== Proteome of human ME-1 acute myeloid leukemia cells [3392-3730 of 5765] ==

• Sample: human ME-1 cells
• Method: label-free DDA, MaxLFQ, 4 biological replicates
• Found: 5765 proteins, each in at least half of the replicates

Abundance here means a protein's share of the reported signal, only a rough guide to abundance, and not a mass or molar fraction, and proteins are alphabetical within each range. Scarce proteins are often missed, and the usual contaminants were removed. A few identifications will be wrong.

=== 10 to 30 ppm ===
Gene name	Name
AAMP	Angio-associated migratory cell protein
AAR2	Protein AAR2 homolog
ABHD16A	Phosphatidylserine lipase ABHD16A
ACBD6	Acyl-CoA-binding domain-containing protein 6
ACOT11	Acyl-coenzyme A thioesterase 11
ACSF3	Malonate--CoA ligase ACSF3, mitochondrial
ACTR10	Actin-related protein 10
ACTR8	Actin-related protein 8
AGFG1	Arf-GAP domain and FG repeat-containing protein 1
ALG3	Dol-P-Man:Man(5)GlcNAc(2)-PP-Dol alpha-1,3-mannosyltransferase
ALS2	Alsin
ANAPC2	Anaphase-promoting complex subunit 2
ANKFY1	Rabankyrin-5
ANKRD17	Ankyrin repeat domain-containing protein 17
ANKS1A	Ankyrin repeat and SAM domain-containing protein 1A
ANTXR2	Anthrax toxin receptor 2
APOBEC3C	DNA dC->dU-editing enzyme APOBEC-3C
APOOL	MICOS complex subunit MIC27
ARL3	ADP-ribosylation factor-like protein 3
ASL	Argininosuccinate lyase
ATG7	Ubiquitin-like modifier-activating enzyme ATG7
ATP2B1	Plasma membrane calcium-transporting ATPase 1
ATP6AP1	V-type proton ATPase subunit S1
AVEN	Cell death regulator Aven
BECN1	Beclin-1
BLM	RecQ-like DNA helicase BLM
BUD13	BUD13 homolog
BUD23	18S rRNA (guanine-N(7))-methyltransferase
BUD31	Protein BUD31 homolog
C1orf50	Uncharacterized protein C1orf50
CAMK1	Calcium/calmodulin-dependent protein kinase type 1
CASP1	Caspase-1
CBX1	Chromobox protein homolog 1
CC2D1A	Coiled-coil and C2 domain-containing protein 1A
CCDC134	Coiled-coil domain-containing protein 134
CCDC86	Coiled-coil domain-containing protein 86
CD2BP2	CD2 antigen cytoplasmic tail-binding protein 2
CD46	Membrane cofactor protein
CDC27	Cell division cycle protein 27 homolog
CDK9	Cyclin-dependent kinase 9
CERS6	Ceramide synthase 6
CFDP1	Craniofacial development protein 1
CHAF1B	Chromatin assembly factor 1 subunit B
CHD8	Chromodomain-helicase-DNA-binding protein 8
CHMP1A	Charged multivesicular body protein 1a
CKAP2	Cytoskeleton-associated protein 2
CLK3	Dual specificity protein kinase CLK3
CLP1	Polyribonucleotide 5'-hydroxyl-kinase Clp1
CNOT4	CCR4-NOT transcription complex subunit 4
CNOT7	CCR4-NOT transcription complex subunit 7
COA6	Cytochrome c oxidase assembly factor 6 homolog
COG2	Conserved oligomeric Golgi complex subunit 2
COG4	Conserved oligomeric Golgi complex subunit 4
COMMD10	COMM domain-containing protein 10
COMMD5	COMM domain-containing protein 5
COPS8	COP9 signalosome complex subunit 8
COQ6	Ubiquinone biosynthesis monooxygenase COQ6, mitochondrial
CRACR2A	EF-hand calcium-binding domain-containing protein 4B
CRYL1	Lambda-crystallin homolog
CTH	Cystathionine gamma-lyase
CUSTOS	Protein CUSTOS
CXorf38	Uncharacterized protein CXorf38
CYBC1	Cytochrome b-245 chaperone 1
CYP2S1	Cytochrome P450 2S1
DCTN4	Dynactin subunit 4
DDHD2	Triacylglycerol hydrolase DDHD2
DDX3Y	ATP-dependent RNA helicase DDX3Y
DDX49	Probable ATP-dependent RNA helicase DDX49
DEGS1	Sphingolipid delta(4)-desaturase DES1
DHX33	ATP-dependent RNA helicase DHX33
DLG1	Disks large homolog 1
DNAJC5	DnaJ homolog subfamily C member 5
DNMBP	Dynamin-binding protein
DPH5	Diphthine methyl ester synthase
DPM3	Dolichol-phosphate mannosyltransferase subunit 3
DST	Dystonin
DUSP12	Dual specificity protein phosphatase 12
DUSP23	Dual specificity protein phosphatase 23
DYM	Dymeclin
EEF2K	Eukaryotic elongation factor 2 kinase
EGLN1	Egl nine homolog 1
EHMT1	Histone-lysine N-methyltransferase EHMT1
EIF4G3	Eukaryotic translation initiation factor 4 gamma 3
ELMOD2	ELMO domain-containing protein 2
ELOVL1	Very long chain fatty acid elongase 1
EMC2	ER membrane protein complex subunit 2
EMC7	Endoplasmic reticulum membrane protein complex subunit 7
EPB41L3	Band 4.1-like protein 3
ERBIN	Erbin
ERCC3	General transcription and DNA repair factor IIH helicase/translocase subunit XPB
ERI1	3'-5' exoribonuclease 1
EXOSC3	Exosome complex component RRP40
EXOSC5	Exosome complex component RRP46
EXOSC9	Exosome complex component RRP45
EZH2	Histone-lysine N-methyltransferase EZH2
FADS1	Acyl-CoA (8-3)-desaturase
FAM3C	Protein FAM3C
FAM76B	Protein FAM76B
FGFR1OP2	FGFR1 oncogene partner 2
FHIT	Bis(5'-adenosyl)-triphosphatase
FKBP11	Peptidyl-prolyl cis-trans isomerase FKBP11
FNBP1L	Formin-binding protein 1-like
FTH1	Ferritin heavy chain
FXN	Frataxin, mitochondrial
FYCO1	FYVE and coiled-coil domain-containing protein 1
GATB	Glutamyl-tRNA(Gln) amidotransferase subunit B, mitochondrial
GBP4	Guanylate-binding protein 4
GCFC2	Intron Large complex component GCFC2
GDI1	Rab GDP dissociation inhibitor alpha
GFM2	Ribosome-releasing factor 2, mitochondrial
GGA1	ADP-ribosylation factor-binding protein GGA1
GGT5	Glutathione hydrolase 5 proenzyme
GNAI3	Guanine nucleotide-binding protein G(i) subunit alpha-3
GOLPH3L	Golgi phosphoprotein 3-like
GOSR1	Golgi SNAP receptor complex member 1
GPATCH8	G patch domain-containing protein 8
GTF3C3	General transcription factor 3C polypeptide 3
H6PD	GDH/6PGL endoplasmic bifunctional protein
HABP2	Factor VII-activating protease
HEBP2	Heme-binding protein 2
HIGD2A	HIG1 domain family member 2A, mitochondrial
HIP1R	Huntingtin-interacting protein 1-related protein
HPDL	4-hydroxyphenylpyruvate dioxygenase-like protein
HSP90AB4P	Putative heat shock protein HSP 90-beta 4
IMPA2	Inositol monophosphatase 2
IRF3	Interferon regulatory factor 3
IRGQ	Immunity-related GTPase family Q protein
ISOC2	Isochorismatase domain-containing protein 2
ITPR3	Inositol 1,4,5-trisphosphate-gated calcium channel ITPR3
JAGN1	Protein jagunal homolog 1
KATNA1	Katanin p60 ATPase-containing subunit A1
KCMF1	E3 ubiquitin-protein ligase KCMF1
KDM5B	Lysine-specific demethylase 5B
KIF15	Kinesin-like protein KIF15
KIN	DNA/RNA-binding protein KIN17
KMT2D	Histone-lysine N-methyltransferase 2D
KNOP1	Lysine-rich nucleolar protein 1
KTI12	Protein KTI12 homolog
LDAH	Lipid droplet-associated hydrolase
LIN7C	Protein lin-7 homolog C
LOXL3	Lysyl oxidase homolog 3
LRRC57	Leucine-rich repeat-containing protein 57
LRRC8D	Volume-regulated anion channel subunit LRRC8D
LRWD1	Leucine-rich repeat and WD repeat-containing protein 1
LTV1	Protein LTV1 homolog
LZTFL1	Leucine zipper transcription factor-like protein 1
MAP4K4	Mitogen-activated protein kinase kinase kinase kinase 4
MAPK3	Mitogen-activated protein kinase 3
MCM3AP	Germinal-center associated nuclear protein
MED16	Mediator of RNA polymerase II transcription subunit 16
MEF2D	Myocyte-specific enhancer factor 2D
METTL14	N(6)-adenosine-methyltransferase non-catalytic subunit METTL14
METTL26	Methyltransferase-like 26
MGME1	Mitochondrial genome maintenance exonuclease 1
MICOS10	MICOS complex subunit MIC10
MKRN2	E3 ubiquitin-protein ligase makorin-2
MLH1	DNA mismatch repair protein Mlh1
MROH1	Maestro heat-like repeat-containing protein family member 1
MRPL55	Large ribosomal subunit protein mL55
MRPS12	Small ribosomal subunit protein uS12m
MRRF	Ribosome-recycling factor, mitochondrial
MTIF3	Translation initiation factor IF-3, mitochondrial
MTMR12	Myotubularin-related protein 12
NAA20	N-alpha-acetyltransferase 20
NDUFA12	NADH dehydrogenase [ubiquinone] 1 alpha subcomplex subunit 12
NDUFB4	NADH dehydrogenase [ubiquinone] 1 beta subcomplex subunit 4
NDUFS4	NADH dehydrogenase [ubiquinone] iron-sulfur protein 4, mitochondrial
NECAP2	Adaptin ear-binding coat-associated protein 2
NEU3	Sialidase-3
NFKBIB	NF-kappa-B inhibitor beta
NFXL1	NF-X1-type zinc finger protein NFXL1
NFYC	Nuclear transcription factor Y subunit gamma
NGLY1	Peptide-N(4)-(N-acetyl-beta-glucosaminyl)asparagine amidase
NIF3L1	NIF3-like protein 1
NIT1	Deaminated glutathione amidase
NOA1	Nitric oxide-associated protein 1
NPEPL1	Probable aminopeptidase NPEPL1
NSUN5	28S rRNA (cytosine-C(5))-methyltransferase
NUDT16L1	Tudor-interacting repair regulator protein
NUSAP1	Nucleolar and spindle-associated protein 1
ORC4	Origin recognition complex subunit 4
PARP10	Protein mono-ADP-ribosyltransferase PARP10
PARVB	Beta-parvin
PATL1	Protein PAT1 homolog 1
PATZ1	POZ-, AT hook-, and zinc finger-containing protein 1
PBXIP1	Pre-B-cell leukemia transcription factor-interacting protein 1
PCIF1	mRNA (2'-O-methyladenosine-N(6)-)-methyltransferase
PEX3	Peroxisomal biogenesis factor 3
PGM2L1	Glucose 1,6-bisphosphate synthase
PHAX	Phosphorylated adapter RNA export protein
PHC2	Polyhomeotic-like protein 2
PIEZO1	Piezo-type mechanosensitive ion channel component 1
PIGU	GPI-anchor transamidase component PIGU
PIK3CB	Phosphatidylinositol 4,5-bisphosphate 3-kinase catalytic subunit beta isoform
PISD	Phosphatidylserine decarboxylase proenzyme, mitochondrial
PITPNA	Phosphatidylinositol transfer protein alpha isoform
PLD3	5'-3' exonuclease PLD3
PNO1	RNA-binding protein PNO1
POGLUT1	Protein O-glucosyltransferase 1
POLA2	DNA polymerase alpha subunit B
POLE	DNA polymerase epsilon catalytic subunit A
POLE3	DNA polymerase epsilon subunit 3
POLR2G	DNA-directed RNA polymerase II subunit RPB7
POLR2I	DNA-directed RNA polymerase II subunit RPB9
POLR2L	DNA-directed RNA polymerases I, II, and III subunit RPABC5
POM121	Nuclear envelope pore membrane protein POM 121
PPP1CC	Serine/threonine-protein phosphatase PP1-gamma catalytic subunit
PPP2R5C	Serine/threonine-protein phosphatase 2A 56 kDa regulatory subunit gamma isoform
PPP2R5E	Serine/threonine-protein phosphatase 2A 56 kDa regulatory subunit epsilon isoform
PRKCQ	Protein kinase C theta type
PRNP	Major prion protein
PRPF39	Pre-mRNA-processing factor 39
PRXL2B	Prostamide/prostaglandin F synthase
PTPMT1	Phosphatidylglycerophosphatase and protein-tyrosine phosphatase 1
QPCTL	Glutaminyl-peptide cyclotransferase-like protein
QRSL1	Glutamyl-tRNA(Gln) amidotransferase subunit A, mitochondrial
QTRT1	Queuine tRNA-ribosyltransferase catalytic subunit 1
RABGAP1	Rab GTPase-activating protein 1
RABGAP1L	Rab GTPase-activating protein 1-like
RABL6	Rab-like protein 6
RAP1A	Ras-related protein Rap-1A
RAP2C	Ras-related protein Rap-2c
RBBP9	Serine hydrolase RBBP9
RBM5	RNA-binding protein 5
REEP4	Receptor expression-enhancing protein 4
REPIN1	DNA-binding protein REPIN1
RETSAT	All-trans-retinol 13,14-reductase
REXO4	RNA exonuclease 4
RHOF	Rho-related GTP-binding protein RhoF
RIDA	2-iminobutanoate/2-iminopropanoate deaminase
RIN1	Ras and Rab interactor 1
RING1	E3 ubiquitin-protein ligase RING1
RIOK1	Serine/threonine-protein kinase RIO1
RIPK1	Receptor-interacting serine/threonine-protein kinase 1
ROMO1	Reactive oxygen species modulator 1
RPP40	Ribonuclease P protein subunit p40
RPS6KB1	Ribosomal protein S6 kinase beta-1
SAAL1	Protein SAAL1
SAMD1	Sterile alpha motif domain-containing protein 1
SAMD9	Sterile alpha motif domain-containing protein 9
SAP30	Histone deacetylase complex subunit SAP30
SAP30BP	SAP30-binding protein
SCARB2	Lysosome membrane protein 2
SCO2	Protein SCO2 homolog, mitochondrial
SDF2	Stromal cell-derived factor 2
SDHC	Succinate dehydrogenase cytochrome b560 subunit, mitochondrial
SELENOH	Selenoprotein H
SEMA4A	Semaphorin-4A
SEPHS2	Selenide, water dikinase 2
SH3GLB2	Endophilin-B2
SHMT1	Serine hydroxymethyltransferase, cytosolic
SIAE	Sialate O-acetylesterase
SIGMAR1	Sigma non-opioid intracellular receptor 1
SIL1	Nucleotide exchange factor SIL1
SLBP	Histone RNA hairpin-binding protein
SLC25A29	Mitochondrial basic amino acids transporter
SLC37A4	Glucose-6-phosphate exchanger SLC37A4
SLC7A1	High affinity cationic amino acid transporter 1
SMAD1	Mothers against decapentaplegic homolog 1
SMAD2	Mothers against decapentaplegic homolog 2
SMARCAD1	SWI/SNF-related matrix-associated actin-dependent regulator of chromatin subfamily A containing DEAD/H box 1
SMARCD1	SWI/SNF-related matrix-associated actin-dependent regulator of chromatin subfamily D member 1
SMC6	Structural maintenance of chromosomes protein 6
SMG1	Serine/threonine-protein kinase SMG1
SMN1	Survival motor neuron protein
SMPDL3B	Acid sphingomyelinase-like phosphodiesterase 3b
SMYD5	Protein-lysine N-trimethyltransferase SMYD5
SNUPN	Snurportin-1
SORL1	Sortilin-related receptor
SPAG7	Sperm-associated antigen 7
SRBD1	S1 RNA-binding domain-containing protein 1
SRFBP1	Serum response factor-binding protein 1
SRPK2	SRSF protein kinase 2
STK38	Serine/threonine-protein kinase 38
STK38L	Serine/threonine-protein kinase 38-like
SUGP1	SURP and G-patch domain-containing protein 1
SYNRG	Synergin gamma
SYTL1	Synaptotagmin-like protein 1
SZRD1	SUZ RNA-binding domain-containing
TAF4	Transcription initiation factor TFIID subunit 4
TAF5	Transcription initiation factor TFIID subunit 5
TAPBPL	Tapasin-related protein
TBC1D23	TBC1 domain family member 23
TBC1D24	TBC1 domain family member 24
TCF12	Transcription factor 12
TCIRG1	V-type proton ATPase 116 kDa subunit a 3
TERF2	Telomeric repeat-binding factor 2
TESC	Calcineurin B homologous protein 3
TGFBRAP1	Transforming growth factor-beta receptor-associated protein 1
TIMM17B	Mitochondrial import inner membrane translocase subunit Tim17-B
TIMMDC1	Complex I assembly factor TIMMDC1, mitochondrial
TLR7	Toll-like receptor 7
TMEM165	Putative divalent cation/proton antiporter TMEM165
TMEM230	Transmembrane protein 230
TMEM70	Transmembrane protein 70, mitochondrial
TNIP1	TNFAIP3-interacting protein 1
TNS3	Tensin-3
TOLLIP	Toll-interacting protein
TOM1	Target of Myb1 membrane trafficking protein
TOX4	TOX high mobility group box family member 4
TPMT	Thiopurine S-methyltransferase
TPRKB	EKC/KEOPS complex subunit TPRKB
TRAF2	TNF receptor-associated factor 2
TRAF3IP3	TRAF3-interacting JNK-activating modulator
TRAM1	Translocating chain-associated membrane protein 1
TRAPPC5	Trafficking protein particle complex subunit 5
TRIM26	Tripartite motif-containing protein 26
TRIM56	E3 ubiquitin-protein ligase TRIM56
TRIO	Triple functional domain protein
TRMT11	tRNA (guanine(10)-N(2))-methyltransferase TRMT11
TRMT61B	tRNA (adenine(58)-N(1))-methyltransferase, mitochondrial
TRUB1	Pseudouridylate synthase TRUB1
TTC17	Tetratricopeptide repeat protein 17
TTC27	Tetratricopeptide repeat protein 27
TTI2	TELO2-interacting protein 2
TUBA4A	Tubulin alpha-4A chain
UBE2E1	Ubiquitin-conjugating enzyme E2 E1
UBE2Q1	Ubiquitin-conjugating enzyme E2 Q1
UBQLN2	Ubiquilin-2
USE1	Vesicle transport protein USE1
UTP11	Probable U3 small nucleolar RNA-associated protein 11
VAMP3	Vesicle-associated membrane protein 3
VARS2	Valine--tRNA ligase, mitochondrial
VPS13A	Intermembrane lipid transfer protein VPS13A
VPS51	Vacuolar protein sorting-associated protein 51 homolog
VPS8	Vacuolar protein sorting-associated protein 8 homolog
WASH3P/WASH2P/WASHC1	Putative WAS protein family homolog 3
WDR37	WD repeat-containing protein 37
XPC	DNA repair protein complementing XP-C cells
XPO6	Exportin-6
XRN1	5'-3' exoribonuclease 1
XXYLT1	Xyloside xylosyltransferase 1
YDJC	Carbohydrate deacetylase
YEATS4	YEATS domain-containing protein 4
YTHDC2	3'-5' RNA helicase YTHDC2
ZFAND1	AN1-type zinc finger protein 1
ZNF148	Zinc finger protein 148
ZNF330	Zinc finger protein 330
ZZEF1	Zinc finger ZZ-type and EF-hand domain-containing protein 1